LIM domain-binding protein 2 (Ldb2) in Mus musculus

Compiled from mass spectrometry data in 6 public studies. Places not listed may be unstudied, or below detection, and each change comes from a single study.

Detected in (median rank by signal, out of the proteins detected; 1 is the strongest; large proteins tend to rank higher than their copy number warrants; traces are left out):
* primary neurons — no. 3200 of 9200 (1 study)
* forebrain excitatory neurons — no. 3100 of 4700 (1 study)
* dorsal root ganglion — no. 4300 of 8800 (2 studies, 3700 to 5000)
* cortical neurons — no. 4700 of 6900 (1 study)

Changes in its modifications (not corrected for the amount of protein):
* S263 phosphorylation (O55203): hippocampus of adult male C57BL/6N mice | pilocarpine-induced status epilepticus vs mock treatment, both 24 h after, diazepam given to both | 1.5× lower (n=4)